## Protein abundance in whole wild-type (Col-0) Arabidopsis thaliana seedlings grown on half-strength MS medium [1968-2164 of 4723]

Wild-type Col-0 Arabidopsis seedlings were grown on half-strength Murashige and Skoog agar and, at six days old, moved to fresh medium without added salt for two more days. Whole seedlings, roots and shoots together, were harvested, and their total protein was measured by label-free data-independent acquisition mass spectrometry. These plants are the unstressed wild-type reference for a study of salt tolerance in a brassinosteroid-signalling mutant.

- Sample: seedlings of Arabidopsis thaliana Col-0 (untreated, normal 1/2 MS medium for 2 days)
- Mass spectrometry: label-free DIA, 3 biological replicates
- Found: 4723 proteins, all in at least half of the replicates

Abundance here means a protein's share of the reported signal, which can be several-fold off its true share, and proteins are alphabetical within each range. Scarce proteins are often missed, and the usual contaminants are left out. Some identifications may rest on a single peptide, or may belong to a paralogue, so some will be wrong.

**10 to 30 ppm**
{"gene": "ABCF4", "protein_id": "Q9M1H3", "description": "ABC transporter F family member 4"}
{"gene": "ABCG12", "protein_id": "Q9C8K2", "description": "ABC transporter G family member 12"}
{"gene": "ABCG42", "protein_id": "Q7PC82", "description": "ABC transporter G family member 42"}
{"gene": "ABCI20", "protein_id": "Q9LZ98", "description": "ABC transporter I family member 20"}
{"gene": "ACA8", "protein_id": "Q9LF79", "description": "Calcium-transporting ATPase 8, plasma membrane-type"}
{"gene": "ACO4", "protein_id": "Q06588", "description": "1-aminocyclopropane-1-carboxylate oxidase 4"}
{"gene": "ADH1", "protein_id": "P06525", "description": "Alcohol dehydrogenase class-P"}
{"gene": "AFP1", "protein_id": "Q9LQ98", "description": "Ninja-family protein AFP1"}
{"gene": "AGP31", "protein_id": "Q9FZA2", "description": "Non-classical arabinogalactan protein 31"}
{"gene": "AKR2A", "protein_id": "Q9SAR5", "description": "Ankyrin repeat domain-containing protein 2A"}
{"gene": "ALDH3H1", "protein_id": "Q70DU8", "description": "Aldehyde dehydrogenase family 3 member H1"}
{"gene": "ANN4", "protein_id": "Q9ZVJ6", "description": "Annexin D4"}
{"gene": "APXT", "protein_id": "Q42593", "description": "L-ascorbate peroxidase T, chloroplastic"}
{"gene": "ASB2", "protein_id": "Q9FJM5", "description": "Anthranilate synthase beta subunit 2, chloroplastic"}
{"gene": "ASNAP2", "protein_id": "Q9SPE6", "description": "Alpha-soluble NSF attachment protein 2"}
{"gene": "At1g12010", "protein_id": "O65378", "description": "1-aminocyclopropane-1-carboxylate oxidase 3"}
{"gene": "At1g14345", "protein_id": "AT1G14345", "description": "NAD(P)-linked oxidoreductase superfamily protein"}
{"gene": "At1g14650", "protein_id": "Q8RXF1", "description": "Probable splicing factor 3A subunit 1"}
{"gene": "At1g21670", "protein_id": "AT1G21670", "description": "(thale cress) hypothetical protein"}
{"gene": "At1g24300", "protein_id": "AT1G24300", "description": "GYF domain-containing protein"}
{"gene": "At1g33170", "protein_id": "Q9C884", "description": "Probable methyltransferase PMT18"}
{"gene": "At1g43560", "protein_id": "Q8L7S9", "description": "Thioredoxin Y2, chloroplastic"}
{"gene": "At1g44835", "protein_id": "AT1G44835", "description": "YbaK/aminoacyl-tRNA synthetase-associated domain-containing protein"}
{"gene": "At1g51650", "protein_id": "Q96253", "description": "ATP synthase subunit epsilon, mitochondrial"}
{"gene": "At1g52360", "protein_id": "Q9C827", "description": "Coatomer subunit beta'-2"}
{"gene": "At1g60000", "protein_id": "AT1G60000", "description": "AT1G60000 protein"}
{"gene": "At1g60420", "protein_id": "O80763", "description": "Probable nucleoredoxin 1"}
{"gene": "At1g73620", "protein_id": "AT1G73620", "description": "Pathogenesis-related thaumatin superfamily protein"}
{"gene": "At2g07360", "protein_id": "AT2G07360", "description": "Uncharacterized protein At2g07360"}
{"gene": "AT2G18740.1", "protein_id": "AT2G18740.1", "description": ""}
{"gene": "At2g21590", "protein_id": "Q9SIK1", "description": "Probable glucose-1-phosphate adenylyltransferase large subunit, chloroplastic"}
{"gene": "At2g25800", "protein_id": "AT2G25800", "description": "(thale cress) hypothetical protein"}
{"gene": "At2g26340", "protein_id": "AT2G26340", "description": "Expressed protein"}
{"gene": "At2g27730", "protein_id": "Q9ZUX4", "description": "Uncharacterized protein At2g27730, mitochondrial"}
{"gene": "At2g34300", "protein_id": "Q0WT31", "description": "Probable methyltransferase PMT25"}
{"gene": "At2g39795", "protein_id": "Q8W487", "description": "Uncharacterized protein At2g39795, mitochondrial"}
{"gene": "At3g03270", "protein_id": "AT3G03270", "description": "(thale cress) hypothetical protein"}
{"gene": "At3g16850", "protein_id": "AT3G16850", "description": "Pectin lyase-like superfamily protein"}
{"gene": "At3g18430", "protein_id": "AT3G18430", "description": "Calcineurin b subunit (Protein phosphatase 2b regulatory subunit)-like protein"}
{"gene": "At3g18580", "protein_id": "AT3G18580", "description": "(thale cress) hypothetical protein"}
{"gene": "At3g28270", "protein_id": "Q9LHD9", "description": "UPF0496 protein At3g28270"}
{"gene": "AT3G45180.1", "protein_id": "AT3G45180.1", "description": ""}
{"gene": "At3g60450", "protein_id": "AT3G60450", "description": "Phosphoglycerate mutase family protein"}
{"gene": "At3g61870", "protein_id": "AT3G61870", "description": "Plant/protein"}
{"gene": "At3g62310", "protein_id": "Q9LZQ9", "description": "Probable pre-mRNA-splicing factor ATP-dependent RNA helicase DEAH2"}
{"gene": "At3g63050", "protein_id": "AT3G63050", "description": "Uncharacterized protein"}
{"gene": "At4g00165", "protein_id": "Q8RW93", "description": "Putative lipid-binding protein At4g00165"}
{"gene": "AT4G10060.1", "protein_id": "AT4G10060.1", "description": ""}
{"gene": "At4g10100", "protein_id": "Q9S7A3", "description": "Molybdopterin synthase sulfur carrier subunit"}
{"gene": "At4g12790", "protein_id": "AT4G12790", "description": "GPN-loop GTPase 3"}
{"gene": "At4g13360", "protein_id": "Q9T0K7", "description": "3-hydroxyisobutyryl-CoA hydrolase-like protein 3, mitochondrial"}
{"gene": "At4g15390", "protein_id": "AT4G15390", "description": "HSR201 like protein"}
{"gene": "At4g15545", "protein_id": "Q93W28", "description": "Uncharacterized protein At4g15545"}
{"gene": "At4g24330", "protein_id": "AT4G24330", "description": "At4g24330"}
{"gene": "At4g26860", "protein_id": "AT4G26860", "description": "Pyridoxal phosphate homeostasis protein"}
{"gene": "At4g29690", "protein_id": "AT4G29690", "description": "At4g29690"}
{"gene": "At4g33360", "protein_id": "AT4G33360", "description": "Uncharacterized protein At4g33360"}
{"gene": "At4g35295", "protein_id": "AT4G35295", "description": "Homoserine kinase, putative / HSK"}
{"gene": "At4g37550", "protein_id": "AT4G37550", "description": "Acetamidase/Formamidase family protein"}
{"gene": "At4g39510", "protein_id": "AT4G39510", "description": "(thale cress) hypothetical protein"}
{"gene": "At5g01750", "protein_id": "Q9LZX1", "description": "Protein LURP-one-related 15"}
{"gene": "At5g04885", "protein_id": "AT5G04885", "description": "Uncharacterized protein At5g04885"}
{"gene": "AT5G08540.1", "protein_id": "AT5G08540.1", "description": ""}
{"gene": "At5g09390", "protein_id": "AT5G09390", "description": "OCRE domain-containing protein"}
{"gene": "At5g13560", "protein_id": "AT5G13560", "description": "At5g13560"}
{"gene": "AT5G19290.1", "protein_id": "AT5G19290.1", "description": ""}
{"gene": "At5g23830", "protein_id": "AT5G23830", "description": "MD-2-related lipid-recognition domain-containing protein"}
{"gene": "AT5G26260.1", "protein_id": "AT5G26260.1", "description": ""}
{"gene": "At5g27450", "protein_id": "P46086", "description": "Mevalonate kinase"}
{"gene": "At5g42720", "protein_id": "AT5G42720", "description": "Beta-1,3-glucanase-like protein"}
{"gene": "At5g45950", "protein_id": "Q9FJ41", "description": "GDSL esterase/lipase At5g45950"}
{"gene": "At5g47030", "protein_id": "Q96252", "description": "ATP synthase subunit delta', mitochondrial"}
{"gene": "At5g57330", "protein_id": "AT5G57330", "description": "glucose-6-phosphate 1-epimerase"}
{"gene": "AT5G57860.1", "protein_id": "AT5G57860.1", "description": ""}
{"gene": "At5g59250", "protein_id": "Q0WWW9", "description": "D-xylose-proton symporter-like 3, chloroplastic"}
{"gene": "At5g65840", "protein_id": "AT5G65840", "description": "Thioredoxin superfamily protein"}
{"gene": "ATP4", "protein_id": "Q04613", "description": "ATP synthase protein MI25"}
{"gene": "BBD2", "protein_id": "Q93VH2", "description": "Bifunctional nuclease 2"}
{"gene": "BXL6", "protein_id": "Q9LXA8", "description": "Probable beta-D-xylosidase 6"}
{"gene": "CATHB3", "protein_id": "Q94K85", "description": "Cathepsin B-like protease 3"}
{"gene": "CDA1", "protein_id": "O65896", "description": "Cytidine deaminase 1"}
{"gene": "CER2", "protein_id": "Q39048", "description": "Protein ECERIFERUM 2"}
{"gene": "CLMP1", "protein_id": "O48802", "description": "Protein CLMP1"}
{"gene": "COAD", "protein_id": "Q9ZPV8", "description": "Phosphopantetheine adenylyltransferase"}
{"gene": "CRT2", "protein_id": "Q38858", "description": "Calreticulin-2"}
{"gene": "CRWN1", "protein_id": "F4HRT5", "description": "Protein CROWDED NUCLEI 1"}
{"gene": "CSD1", "protein_id": "P24704", "description": "Superoxide dismutase [Cu-Zn] 1"}
{"gene": "CUL1", "protein_id": "Q94AH6", "description": "Cullin-1"}
{"gene": "CYCLASE2", "protein_id": "Q94JT5", "description": "Cyclase-like protein 2"}
{"gene": "CYP76C1", "protein_id": "O64636", "description": "Cytochrome P450 76C1"}
{"gene": "DELTA-OAT", "protein_id": "Q9FNK4", "description": "Ornithine aminotransferase, mitochondrial"}
{"gene": "DJ1D", "protein_id": "Q9M8R4", "description": "Protein DJ-1 homolog D"}
{"gene": "DLD", "protein_id": "Q94AX4", "description": "D-lactate dehydrogenase [cytochrome], mitochondrial"}
{"gene": "DRP1C", "protein_id": "Q8LF21", "description": "Phragmoplastin DRP1C"}
{"gene": "ECA1", "protein_id": "P92939", "description": "Calcium-transporting ATPase 1, endoplasmic reticulum-type"}
{"gene": "ECHIA", "protein_id": "Q6NL24", "description": "Probable enoyl-CoA hydratase 1, peroxisomal"}
{"gene": "ECR1", "protein_id": "O65041", "description": "NEDD8-activating enzyme E1 catalytic subunit"}
{"gene": "EIF(ISO)4G2", "protein_id": "O82233", "description": "Eukaryotic translation initiation factor isoform 4G-2"}
{"gene": "ERD14", "protein_id": "P42763", "description": "Dehydrin ERD14"}
{"gene": "ERD7", "protein_id": "O48832", "description": "Protein EARLY-RESPONSIVE TO DEHYDRATION 7, chloroplastic"}
{"gene": "EXPA3", "protein_id": "O80932", "description": "Expansin-A3"}
{"gene": "FAD-OXR", "protein_id": "Q9SUC6", "description": "Berberine bridge enzyme-like 22"}
{"gene": "FAHD1", "protein_id": "Q93ZE5", "description": "Oxaloacetate tautomerase FAHD1, mitochondrial"}
{"gene": "FDC1", "protein_id": "O23344", "description": "Ferredoxin C 1, chloroplastic"}
{"gene": "FIM5", "protein_id": "Q9FKI0", "description": "Fimbrin-5"}
{"gene": "FLS1", "protein_id": "Q96330", "description": "Flavonol synthase/flavanone 3-hydroxylase"}
{"gene": "FOLD4", "protein_id": "O65271", "description": "Bifunctional protein FolD 4, chloroplastic"}
{"gene": "GAMMACA2", "protein_id": "Q9C6B3", "description": "Gamma carbonic anhydrase 2, mitochondrial"}
{"gene": "GDI2", "protein_id": "O24653", "description": "Guanosine nucleotide diphosphate dissociation inhibitor 2"}
{"gene": "GLP10", "protein_id": "Q9M263", "description": "Germin-like protein subfamily 2 member 4"}
{"gene": "GSTU16", "protein_id": "Q9XIF8", "description": "Glutathione S-transferase U16"}
{"gene": "GSTU17", "protein_id": "Q9FUS8", "description": "Glutathione S-transferase U17"}
{"gene": "HCF164", "protein_id": "O23166", "description": "Thioredoxin-like protein HCF164, chloroplastic"}
{"gene": "HEMA2", "protein_id": "P49294", "description": "Glutamyl-tRNA reductase 2, chloroplastic"}
{"gene": "HISN2", "protein_id": "O82768", "description": "Histidine biosynthesis bifunctional protein hisIE, chloroplastic"}
{"gene": "HOP1", "protein_id": "Q9LNB6", "description": "Hsp70-Hsp90 organizing protein 1"}
{"gene": "HP30-1", "protein_id": "Q9SCK3", "description": "Chloroplastic import inner membrane translocase subunit HP30-1"}
{"gene": "IDH2", "protein_id": "P93032", "description": "Isocitrate dehydrogenase [NAD] regulatory subunit 2, mitochondrial"}
{"gene": "ILA", "protein_id": "F4I893", "description": "Protein ILITYHIA"}
{"gene": "IMPA6", "protein_id": "Q9FWY7", "description": "Importin subunit alpha-6"}
{"gene": "ISE2", "protein_id": "B9DFG3", "description": "DExH-box ATP-dependent RNA helicase DExH15 chloroplastic"}
{"gene": "KOR", "protein_id": "Q38890", "description": "Endoglucanase 25"}
{"gene": "LACS1", "protein_id": "O22898", "description": "Long chain acyl-CoA synthetase 1"}
{"gene": "LCY1", "protein_id": "Q38933", "description": "Lycopene beta cyclase, chloroplastic"}
{"gene": "LIR1", "protein_id": "Q96500", "description": "Light-regulated protein 1, chloroplastic"}
{"gene": "LRX3", "protein_id": "Q9T0K5", "description": "Leucine-rich repeat extensin-like protein 3"}
{"gene": "MEMB11", "protein_id": "Q9SJL6", "description": "Membrin-11"}
{"gene": "MGD1", "protein_id": "O81770", "description": "Monogalactosyldiacylglycerol synthase 1, chloroplastic"}
{"gene": "MRF1", "protein_id": "Q94BR1", "description": "MA3 DOMAIN-CONTAINING TRANSLATION REGULATORY FACTOR 1"}
{"gene": "MRF3", "protein_id": "Q8W4Q4", "description": "MA3 DOMAIN-CONTAINING TRANSLATION REGULATORY FACTOR 3"}
{"gene": "MRL1", "protein_id": "Q0WLC6", "description": "Pentatricopeptide repeat-containing protein MRL1, chloroplastic"}
{"gene": "MRS2-11", "protein_id": "Q058N4", "description": "Magnesium transporter MRS2-11, chloroplastic"}
{"gene": "MSI4", "protein_id": "O22607", "description": "WD-40 repeat-containing protein MSI4"}
{"gene": "MSR1", "protein_id": "Q9LU40", "description": "Protein MANNAN SYNTHESIS-RELATED 1"}
{"gene": "MSR2", "protein_id": "Q0WPA5", "description": "Protein MANNAN SYNTHESIS-RELATED 2"}
{"gene": "NAPRT2", "protein_id": "Q84WV8", "description": "Nicotinate phosphoribosyltransferase 2"}
{"gene": "ndhF", "protein_id": "P56752", "description": "NAD(P)H-quinone oxidoreductase subunit 5, chloroplastic"}
{"gene": "NHD1", "protein_id": "Q9LT68", "description": "Sodium/proton antiporter 1"}
{"gene": "NIA1", "protein_id": "P11832", "description": "Nitrate reductase [NADH] 1"}
{"gene": "NOP5-1", "protein_id": "O04658", "description": "Probable nucleolar protein 5-1"}
{"gene": "NRPB5A", "protein_id": "O81098", "description": "DNA-directed RNA polymerases II and IV subunit 5A"}
{"gene": "NUA", "protein_id": "A4GSN8", "description": "Nuclear-pore anchor"}
{"gene": "NUP155", "protein_id": "F4HXV6", "description": "Nuclear pore complex protein NUP155"}
{"gene": "OVA9", "protein_id": "Q8W4F3", "description": "Glutamine--tRNA ligase, cytoplasmic"}
{"gene": "P4H5", "protein_id": "Q24JN5", "description": "Prolyl 4-hydroxylase 5"}
{"gene": "PAE12", "protein_id": "Q9SFF6", "description": "Pectin acetylesterase 12"}
{"gene": "PAI1", "protein_id": "Q42440", "description": "N-(5'-phosphoribosyl)anthranilate isomerase 1, chloroplastic"}
{"gene": "PANK2", "protein_id": "Q8L5Y9", "description": "Pantothenate kinase 2"}
{"gene": "PDC2", "protein_id": "Q9FFT4", "description": "Pyruvate decarboxylase 2"}
{"gene": "PDIL5-2", "protein_id": "Q94F09", "description": "Protein disulfide-isomerase 5-2"}
{"gene": "PER30", "protein_id": "Q9LSY7", "description": "Peroxidase 30"}
{"gene": "PER31", "protein_id": "Q9LHA7", "description": "Peroxidase 31"}
{"gene": "PHOT2", "protein_id": "P93025", "description": "Phototropin-2"}
{"gene": "PPD2", "protein_id": "Q8VY52", "description": "PsbP domain-containing protein 2, chloroplastic"}
{"gene": "PRS3", "protein_id": "Q93Z66", "description": "Ribose-phosphate pyrophosphokinase 3, chloroplastic"}
{"gene": "PSAT2", "protein_id": "Q9SHP0", "description": "Phosphoserine aminotransferase 2, chloroplastic"}
{"gene": "PVA43", "protein_id": "Q8LPQ7", "description": "Vesicle-associated protein 4-3"}
{"gene": "PYD2", "protein_id": "Q9FMP3", "description": "Dihydropyrimidinase"}
{"gene": "PYR4", "protein_id": "O04904", "description": "Dihydroorotase, mitochondrial"}
{"gene": "RAD52-1", "protein_id": "Q9FVV7", "description": "DNA repair RAD52-like protein 1, mitochondrial"}
{"gene": "RFS5", "protein_id": "Q9FND9", "description": "Probable galactinol--sucrose galactosyltransferase 5"}
{"gene": "RHIP1", "protein_id": "Q84K90", "description": "RGS1-HXK1-interacting protein 1"}
{"gene": "RIBA2", "protein_id": "Q6NLQ7", "description": "Monofunctional riboflavin biosynthesis protein RIBA 2, chloroplastic"}
{"gene": "RLK902", "protein_id": "Q9LVI6", "description": "Probable inactive receptor kinase RLK902"}
{"gene": "RPL19A", "protein_id": "Q9SRX2", "description": "Large ribosomal subunit protein eL19x"}
{"gene": "RPL28C", "protein_id": "Q9M0E2", "description": "Large ribosomal subunit protein eL28y"}
{"gene": "RPL37AC", "protein_id": "Q8RXU5", "description": "Large ribosomal subunit protein eL43y"}
{"gene": "RPP2D", "protein_id": "Q9LXM8", "description": "Large ribosomal subunit protein P2w"}
{"gene": "RPS12A", "protein_id": "Q9S9P1", "description": "Small ribosomal subunit protein eS12z"}
{"gene": "RPS25B", "protein_id": "Q9SIK2", "description": "Small ribosomal subunit protein eS25y"}
{"gene": "SAMC1", "protein_id": "Q94AG6", "description": "S-adenosylmethionine carrier 1, chloroplastic/mitochondrial"}
{"gene": "SEC3A", "protein_id": "Q9SX85", "description": "Exocyst complex component SEC3A"}
{"gene": "SGT1B", "protein_id": "Q9SUT5", "description": "Protein SGT1 homolog B"}
{"gene": "SH3P2", "protein_id": "Q8VWF1", "description": "SH3 domain-containing protein 2"}
{"gene": "SNX2A", "protein_id": "Q8L5Z7", "description": "Sorting nexin 2A"}
{"gene": "SOT11", "protein_id": "Q8RV79", "description": "Cytosolic sulfotransferase 11"}
{"gene": "SRK2B", "protein_id": "Q9C958", "description": "Serine/threonine-protein kinase SRK2B"}
{"gene": "TAT", "protein_id": "Q9LVY1", "description": "Tyrosine aminotransferase"}
{"gene": "TIC32", "protein_id": "A2RVM0", "description": "Short-chain dehydrogenase TIC 32, chloroplastic"}
{"gene": "TIC56", "protein_id": "Q7Y1W1", "description": "Protein TIC 56, chloroplastic"}
{"gene": "TIP1-1", "protein_id": "P25818", "description": "Aquaporin TIP1-1"}
{"gene": "TOM2AH2", "protein_id": "Q93XY5", "description": "Tetraspanin-18"}
{"gene": "TUBA1", "protein_id": "P11139", "description": "Tubulin alpha-1 chain"}
{"gene": "TUBB6", "protein_id": "P29514", "description": "Tubulin beta-6 chain"}
{"gene": "UBC4", "protein_id": "P42748", "description": "Ubiquitin-conjugating enzyme E2 4"}
{"gene": "UGT74C1", "protein_id": "Q9SKC1", "description": "UDP-glycosyltransferase 74C1"}
{"gene": "UGT79B2", "protein_id": "Q9T080", "description": "UDP-glycosyltransferase 79B2"}
{"gene": "UPL1", "protein_id": "Q8GY23", "description": "E3 ubiquitin-protein ligase UPL1"}
{"gene": "UROS", "protein_id": "O48721", "description": "Uroporphyrinogen-III synthase, chloroplastic"}
{"gene": "USP", "protein_id": "Q9C5I1", "description": "UDP-sugar pyrophosphorylase"}
{"gene": "VHA-G1", "protein_id": "O82628", "description": "V-type proton ATPase subunit G1"}
{"gene": "VIP2", "protein_id": "Q84WW3", "description": "Inositol hexakisphosphate and diphosphoinositol-pentakisphosphate kinase VIP2"}
{"gene": "VTI11", "protein_id": "Q9SEL6", "description": "Vesicle transport v-SNARE 11"}
{"gene": "WPP2", "protein_id": "Q9C500", "description": "WPP domain-containing protein 2"}
{"gene": "XPO1", "protein_id": "Q9SMV6", "description": "Protein EXPORTIN 1A"}
{"gene": "XTH31", "protein_id": "P93046", "description": "Xyloglucan endotransglucosylase/hydrolase protein 31"}
{"gene": "YKT61", "protein_id": "Q9ZRD6", "description": "VAMP-like protein YKT61"}